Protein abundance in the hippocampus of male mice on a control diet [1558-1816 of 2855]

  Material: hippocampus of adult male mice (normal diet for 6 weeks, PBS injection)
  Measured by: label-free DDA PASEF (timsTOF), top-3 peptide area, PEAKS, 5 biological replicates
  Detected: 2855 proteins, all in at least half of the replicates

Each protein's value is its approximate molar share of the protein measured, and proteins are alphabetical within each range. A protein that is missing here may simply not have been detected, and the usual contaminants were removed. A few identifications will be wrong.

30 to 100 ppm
Iron-sulfur clusters transporter ABCB7, mitochondrial (Abcb7) [Q61102]; Mitochondrial potassium channel ATP-binding subunit (Abcb8) [Q9CXJ4]; ATP-binding cassette sub-family F member 2 (Abcf2) [Q99LE6]; Actin-binding LIM protein 2 (Ablim2) [Q8BL65]; Medium-chain specific acyl-CoA dehydrogenase, mitochondrial (Acadm) [P45952]; Low molecular weight phosphotyrosine protein phosphatase (Acp1) [Q9D358]; Medium-chain acyl-CoA ligase ACSF2, mitochondrial (Acsf2) [Q8VCW8]; Agrin (Agrn) [A2ASQ1]; RAC-gamma serine/threonine-protein kinase (Akt3) [Q9WUA6]; Delta-1-pyrroline-5-carboxylate synthase (Aldh18a1) [Q9Z110]; Aldehyde dehydrogenase X, mitochondrial (Aldh1b1) [Q9CZS1]; Aldehyde dehydrogenase family 3 member A2 (Aldh3a2) [P47740]; AMP deaminase 2 (Ampd2) [Q9DBT5]; Rabankyrin-5 (Ankfy1) [Q810B6]; Acidic leucine-rich nuclear phosphoprotein 32 family member E (Anp32e) [P97822]; AP-1 complex subunit mu-1 (Ap1m1) [P35585]; AP-1 complex subunit sigma-1A (Ap1s1) [P61967]; AP-3 complex subunit mu-2 (Ap3m2) [Q8R2R9]; Acylamino-acid-releasing enzyme (Apeh) [Q8R146]; Apoptosis inhibitor 5 (Api5) [O35841]; Adipocyte plasma membrane-associated protein (Apmap) [Q9D7N9]; ADP-ribosylation factor 1 (Arf1) [P84078].
Rho GTPase-activating protein 12 (Arhgap12) [Q8C0D4]; Rho guanine nucleotide exchange factor 6 (Arhgef6) [Q8K4I3]; Rho guanine nucleotide exchange factor 9 (Arhgef9) [Q3UTH8]; ADP-ribosylation factor-like protein 3 (Arl3) [Q9WUL7]; ADP-ribosylation factor-like protein 8B (Arl8b) [Q9CQW2]; Outer mitochondrial transmembrane helix translocase (Atad1) [Q9D5T0]; Ubiquitin-like-conjugating enzyme ATG3 (Atg3) [Q9CPX6]; Ubiquitin-like modifier-activating enzyme ATG7 (Atg7) [Q9D906]; V-type proton ATPase subunit G 1 (Atp6v1g1) [Q9CR51]; Probable phospholipid-transporting ATPase IIA (Atp9a) [O70228]; BTB/POZ domain-containing protein 17 (Btbd17) [Q9DB72]; Mitotic checkpoint protein BUB3 (Bub3) [Q9WVA3]; Complement C1q subcomponent subunit B (C1qb) [P14106]; Voltage-dependent L-type calcium channel subunit beta-1 (Cacnb1) [Q8R3Z5]; Calcium/calmodulin-dependent protein kinase type IV (Camk4) [P08414]; F-actin-capping protein subunit alpha-1 (Capza1) [P47753]; Capping protein, Arp2/3 and myosin-I linker protein 2 (Carmil2) [Q3V3V9]; Cell cycle and apoptosis regulator protein 2 (Ccar2) [Q8VDP4]; Coiled-coil domain-containing protein 177 (Ccdc177) [Q3UHB8]; Calcineurin B homologous protein 1 (Chp1) [P61022]; CAP-Gly domain-containing linker protein 1 (Clip1) [Q922J3]; Contactin-2 (Cntn2) [Q61330].
Contactin-associated protein-like 2 (Cntnap2) [Q9CPW0]; Coatomer subunit epsilon (Cope) [O89079]; Coatomer subunit gamma-1 (Copg1) [Q9QZE5]; COP9 signalosome complex subunit 6 (Cops6) [O88545]; Ubiquinone biosynthesis protein COQ9, mitochondrial (Coq9) [Q8K1Z0]; Copine-1 (Cpne1) [Q8C166]; Carnitine O-acetyltransferase (Crat) [P47934]; Protein disulfide isomerase Creld1 (Creld1) [Q91XD7]; Quinone oxidoreductase (Cryz) [P47199]; Casein kinase I isoform delta (Csnk1d) [Q9DC28]; Catenin delta-1 (Ctnnd1) [P30999]; Cullin-1 (Cul1) [Q9WTX6]; Cytoplasmic FMR1-interacting protein 1 (Cyfip1) [Q7TMB8]; Ubiquitin carboxyl-terminal hydrolase CYLD (Cyld) [Q80TQ2]; Cholesterol 24-hydroxylase (Cyp46a1) [Q9WVK8]; DDB1- and CUL4-associated factor 7 (Dcaf7) [P61963]; Serine/threonine-protein kinase DCLK2 (Dclk2) [Q6PGN3]; D-dopachrome decarboxylase (Ddt) [O35215]; Diacylglycerol kinase beta (Dgkb) [Q6NS52]; Diacylglycerol kinase epsilon (Dgke) [Q9R1C6]; ATP-dependent RNA helicase DHX15 (Dhx15) [O35286]; DnaJ homolog subfamily B member 1 (Dnajb1) [Q9QYJ3].
Dedicator of cytokinesis protein 4 (Dock4) [P59764]; Dystrobrevin alpha (Dtna) [Q9D2N4]; Cytoplasmic dynein 1 light intermediate chain 2 (Dync1li2) [Q6PDL0]; Elongation factor 1-beta (Eef1b) [O70251]; Protein EFR3 homolog A (Efr3a) [Q8BG67]; Eukaryotic translation initiation factor 2 subunit 2 (Eif2s2) [Q99L45]; Eukaryotic translation initiation factor 2 subunit 3, X-linked (Eif2s3x) [Q9Z0N1]; Eukaryotic translation initiation factor 3 subunit E (Eif3e) [P60229]; Eukaryotic translation initiation factor 3 subunit J-A (Eif3j1) [Q3UGC7]; Eukaryotic translation initiation factor 4 gamma 1 (Eif4g1) [Q6NZJ6]; Eukaryotic translation initiation factor 4 gamma 3 (Eif4g3) [Q80XI3]; EARP and GARP complex-interacting protein 1 (Eipr1) [Q8K0G5]; ELMO domain-containing protein 1 (Elmod1) [Q3V1U8]; Protein enabled homolog (Enah) [Q03173]; Endoplasmic reticulum-Golgi intermediate compartment protein 1 (Ergic1) [Q9DC16]; Ermin (Ermn) [Q5EBJ4]; Extended synaptotagmin-2 (Esyt2) [Q3TZZ7]; Exocyst complex component 5 (Exoc5) [Q3TPX4]; Exocyst complex component 7 (Exoc7) [O35250]; Exocyst complex component 8 (Exoc8) [Q6PGF7]; Fatty acid-binding protein 5 (Fabp5) [Q05816]; Soluble lamin-associated protein of 75 kDa (Fam169a) [Q5XG69].
Protein FAM177A1 (Fam177a1) [Q8BR63]; Protein FAM98B (Fam98b) [Q80VD1]; F-box only protein 41 (Fbxo41) [Q6NS60]; Fibronectin type III and SPRY domain-containing protein 1 (Fsd1) [Q7TPM6]; GTPase-activating protein and VPS9 domain-containing protein 1 (Gapvd1) [Q6PAR5]; Trifunctional purine biosynthetic protein adenosine-3 (Gart) [Q64737]; Growth arrest-specific protein 7 (Gas7) [Q60780]; Glutamate--cysteine ligase catalytic subunit (Gclc) [P97494]; Stalled ribosome sensor GCN1 (Gcn1) [E9PVA8]; Lysophospholipase D GDPD1 (Gdpd1) [Q9CRY7]; Glia maturation factor beta (Gmfb) [Q9CQI3]; Mannose-1-phosphate guanylyltransferase catalytic subunit beta (Gmppb) [Q8BTZ7]; Guanine nucleotide-binding protein subunit alpha-14 (Gna14) [P30677]; Guanine nucleotide-binding protein-like 1 (Gnl1) [P36916]; Golgi reassembly-stacking protein 2 (Gorasp2) [Q99JX3]; GRIP1-associated protein 1 (Gripap1) [Q8VD04]; Maleylacetoacetate isomerase (Gstz1) [Q9WVL0]; Guanylate cyclase soluble subunit beta-1 (Gucy1b1) [O54865]; Histone H1.5 (H1-5) [P43276]; Histone H2B type 3-B (H2bc26) [Q8CGP0]; Hydroxyacyl-coenzyme A dehydrogenase, mitochondrial (Hadh) [Q61425]; Beta-hexosaminidase subunit alpha (Hexa) [P29416].
Heterogeneous nuclear ribonucleoprotein D-like (Hnrnpdl) [Q9Z130]; Protein Hook homolog 3 (Hook3) [Q8BUK6]; (3R)-3-hydroxyacyl-CoA dehydrogenase (Hsd17b8) [P50171]; Inactive hydroxysteroid dehydrogenase-like protein 1 (Hsdl1) [Q8BTX9]; E3 ubiquitin-protein ligase HUWE1 (Huwe1) [Q7TMY8]; Protein IMPACT (Impact) [O55091]; Inverted formin-2 (Inf2) [Q0GNC1]; Integral membrane protein 2C (Itm2c) [Q91VK4]; Potassium voltage-gated channel subfamily A member 2 (Kcna2) [P63141]; BTB/POZ domain-containing protein KCTD16 (Kctd16) [Q5DTY9]; Far upstream element-binding protein 2 (Khsrp) [Q3U0V1]; Importin subunit alpha-3 (Kpna4) [O35343]; Neural cell adhesion molecule L1 (L1cam) [P11627]; Laminin subunit gamma-1 (Lamc1) [P02468]; Lysosome-associated membrane glycoprotein 1 (Lamp1) [P11438]; LIM and SH3 domain protein 1 (Lasp1) [Q61792]; Galectin-related protein (Lgalsl) [Q8VED9]; Vesicular integral-membrane protein VIP36 (Lman2) [Q9DBH5]; Leucine-rich repeat-containing protein 47 (Lrrc47) [Q505F5]; Leucine-rich repeat-containing protein 57 (Lrrc57) [Q9D1G5]; Putative RNA-binding protein Luc7-like 2 (Luc7l2) [Q7TNC4]; Ly-6/neurotoxin-like protein 1 (Lynx1) [P0DP60].
Acyl-protein thioesterase 2 (Lypla2) [Q9WTL7]; Microtubule-associated protein 1S (Map1s) [Q8C052]; C-Jun-amino-terminal kinase-interacting protein 3 (Mapk8ip3) [Q9ESN9]; MARCKS-related protein (Marcksl1) [P28667]; Methionine--tRNA ligase, cytoplasmic (Mars1) [Q68FL6]; Methylcrotonoyl-CoA carboxylase subunit alpha, mitochondrial (Mccc1) [Q99MR8]; Malectin (Mlec) [Q6ZQI3]; MAGUK p55 subfamily member 3 (Mpp3) [O88910]; Moesin (Msn) [P26041]; Mitochondrial carrier homolog 1 (Mtch1) [Q791T5]; NADH-ubiquinone oxidoreductase chain 5 (Mtnd5) [P03921]; Serine/threonine-protein kinase mTOR (Mtor) [Q9JLN9]; Myosin-11 (Myh11) [O08638]; Nicotinamide phosphoribosyltransferase (Nampt) [Q99KQ4]; N-acetylneuraminate-9-phosphate synthase (Nans) [Q99J77]; Cytoplasmic protein NCK2 (Nck2) [O55033]; Nectin-1 (Nectin1) [Q9JKF6]; E3 ubiquitin-protein ligase NEDD4 (Nedd4) [P46935]; Ephexin-1 (Ngef) [Q8CHT1]; Deaminated glutathione amidase (Nit1) [Q8VDK1]; Neuroligin-2 (Nlgn2) [Q69ZK9]; NmrA-like family domain-containing protein 1 (Nmral1) [Q8K2T1].
Nuclear migration protein nudC (Nudc) [O35685]; NudC domain-containing protein 3 (Nudcd3) [Q8R1N4]; Numb-like protein (Numbl) [O08919]; Opalin (Opalin) [Q7M750]; Oxysterol-binding protein-related protein 6 (Osbpl6) [Q8BXR9]; Oxysterol-binding protein-related protein 8 (Osbpl8) [B9EJ86]; PALM2-AKAP2 fusion protein (Pakap) [O54931]; Protein-L-isoaspartate(D-aspartate) O-methyltransferase (Pcmt1) [P23506]; Ethanolamine-phosphate cytidylyltransferase (Pcyt2) [Q922E4]; Dual specificity calcium/calmodulin-dependent 3',5'-cyclic nucleotide phosphodiesterase 1B (Pde1b) [Q01065]; 6-phosphogluconolactonase (Pgls) [Q9CQ60]; Glycerol-3-phosphate phosphatase (Pgp) [Q8CHP8]; Phosphatidylinositol 3-kinase catalytic subunit type 3 (Pik3c3) [Q6PF93]; Peptidyl-prolyl cis-trans isomerase NIMA-interacting 1 (Pin1) [Q9QUR7]; Phosphatidylinositol transfer protein beta isoform (Pitpnb) [P53811]; Plexin-A1 (Plxna1) [P70206]; NADPH--cytochrome P450 reductase (Por) [P37040]; Inorganic pyrophosphatase 2, mitochondrial (Ppa2) [Q91VM9]; Serine/threonine-protein phosphatase PP1-alpha catalytic subunit (Ppp1ca) [P62137]; Protein phosphatase 1 regulatory subunit 21 (Ppp1r21) [Q3TDD9]; Serine/threonine-protein phosphatase 2A 56 kDa regulatory subunit gamma isoform (Ppp2r5c) [Q60996]; Serine/threonine-protein phosphatase 6 catalytic subunit (Ppp6c) [Q9CQR6].
cAMP-dependent protein kinase catalytic subunit beta (Prkacb) [P68181]; Glucosidase 2 subunit beta (Prkcsh) [O08795]; Protein arginine N-methyltransferase 8 (Prmt8) [Q6PAK3]; Phosphoribosyl pyrophosphate synthase-associated protein 1 (Prpsap1) [Q9D0M1]; Prostamide/prostaglandin F synthase (Prxl2b) [Q9DB60]; Prosaposin (Psap) [Q61207]; Proteasome subunit beta type-6 (Psmb6) [Q60692]; Prostaglandin reductase-3 (Ptgr3) [Q8BGC4]; Tyrosine-protein phosphatase non-receptor type 23 (Ptpn23) [Q6PB44]; Receptor-type tyrosine-protein phosphatase alpha (Ptpra) [P18052]; Receptor-type tyrosine-protein phosphatase delta (Ptprd) [Q64487]; Poly(U)-binding-splicing factor PUF60 (Puf60) [Q3UEB3]; Ras-related protein Rab-15 (Rab15) [Q8K386]; Rab3 GTPase-activating protein non-catalytic subunit (Rab3gap2) [Q8BMG7]; Ras-related protein Rab-4B (Rab4b) [Q91ZR1]; Ras-related protein Rab-8A (Rab8a) [P55258]; Ras-related protein Rab-8B (Rab8b) [P61028]; Rab GTPase-binding effector protein 1 (Rabep1) [O35551]; Rab-like protein 6 (Rabl6) [Q5U3K5]; Rap1 GTPase-activating protein 2 (Rap1gap2) [Q5SVL6]; Serine hydrolase RBBP9 (Rbbp9) [O88851]; Mitochondrial Rho GTPase 1 (Rhot1) [Q8BG51].
Ras and Rab interactor 1 (Rin1) [Q921Q7]; Large ribosomal subunit protein eL29 (Rpl29) [P47915]; Large ribosomal subunit protein eL36 (Rpl36) [P47964]; Regulatory-associated protein of mTOR (Rptor) [Q8K4Q0]; Ras-related GTP-binding protein A (Rraga) [Q80X95]; RuvB-like 2 (Ruvbl2) [Q9WTM5]; Scaffold attachment factor B1 (Safb) [D3YXK2]; Serine incorporator 1 (Serinc1) [Q9QZI8]; Leukocyte elastase inhibitor A (Serpinb1a) [Q9D154]; Histone-lysine N-methyltransferase SETD7 (Setd7) [Q8VHL1]; Seizure 6-like protein (Sez6l) [Q6P1D5]; Endophilin-A2 (Sh3gl1) [Q62419]; Protein Shroom2 (Shroom2) [A2ALU4]; Neutral amino acid transporter A (Slc1a4) [O35874]; Tricarboxylate transport protein, mitochondrial (Slc25a1) [Q8JZU2]; Mitochondrial outer membrane protein SLC25A46 (Slc25a46) [Q9CQS4]; Proton myo-inositol cotransporter (Slc2a13) [Q3UHK1]; Probable proton-coupled zinc antiporter SLC30A3 (Slc30a3) [P97441]; Cystine/glutamate transporter (Slc7a11) [Q9WTR6]; SWI/SNF-related matrix-associated actin-dependent regulator of chromatin subfamily E member 1 (Smarce1) [O54941]; U5 small nuclear ribonucleoprotein 200 kDa helicase (Snrnp200) [Q6P4T2]; U1 small nuclear ribonucleoprotein 70 kDa (Snrnp70) [Q62376].
Small nuclear ribonucleoprotein E (Snrpe) [P62305]; Sorting nexin-2 (Snx2) [Q9CWK8]; Sorting nexin-4 (Snx4) [Q91YJ2]; C-Jun-amino-terminal kinase-interacting protein 4 (Spag9) [Q58A65]; A-kinase anchor protein SPHKAP (Sphkap) [Q6NSW3]; SLIT-ROBO Rho GTPase-activating protein 2 (Srgap2) [Q91Z67]; Signal recognition particle subunit SRP54 (Srp54) [P14576]; Signal recognition particle subunit SRP68 (Srp68) [Q8BMA6]; Serine/threonine-protein kinase 24 (Stk24) [Q99KH8]; Stomatin-like protein 2, mitochondrial (Stoml2) [Q99JB2]; Syntaxin-6 (Stx6) [Q9JKK1]; Serine/threonine-protein kinase TAO1 (Taok1) [Q5F2E8]; Teneurin-4 (Tenm4) [Q3UHK6]; Transcription factor A, mitochondrial (Tfam) [P40630]; Mitochondrial import inner membrane translocase subunit Tim29 (Timm29) [Q8BGX2]; Mitochondrial import inner membrane translocase subunit TIM44 (Timm44) [O35857]; Talin-1 (Tln1) [P26039]; Transmembrane 9 superfamily member 2 (Tm9sf2) [P58021]; Transmembrane emp24 domain-containing protein 2 (Tmed2) [Q9R0Q3]; Thioredoxin-related transmembrane protein 2 (Tmx2) [Q9D710]; Heat shock protein 75 kDa, mitochondrial (Trap1) [Q9CQN1]; Tripartite motif-containing protein 3 (Trim3) [Q9R1R2].
Triple functional domain protein (Trio) [Q0KL02]; Tumor susceptibility gene 101 protein (Tsg101) [Q61187]; Tubulin alpha chain-like 3 (Tubal3) [Q3UX10]; Splicing factor U2AF 65 kDa subunit (U2af2) [P26369]; NEDD8-activating enzyme E1 catalytic subunit (Uba3) [Q8C878]; NEDD8-conjugating enzyme Ubc12 (Ube2m) [P61082]; Ubiquitin-conjugating enzyme E2 variant 1 (Ube2v1) [Q9CZY3]; Ubiquilin-2 (Ubqln2) [Q9QZM0]; Cytochrome b-c1 complex subunit 6, mitochondrial (Uqcrh) [P99028]; Intermembrane lipid transfer protein VPS13C (Vps13c) [Q8BX70]; Vacuolar protein sorting-associated protein 45 (Vps45) [P97390]; Syndetin (Vps50) [Q8CI71]; Vacuolar protein sorting-associated protein 53 homolog (Vps53) [Q8CCB4]; WD repeat-containing protein 13 (Wdr13) [Q91V09]; WD repeat-containing protein 26 (Wdr26) [Q8C6G8]; WD repeat-containing protein 48 (Wdr48) [Q8BH57]; Zinc finger RNA-binding protein (Zfr) [O88532].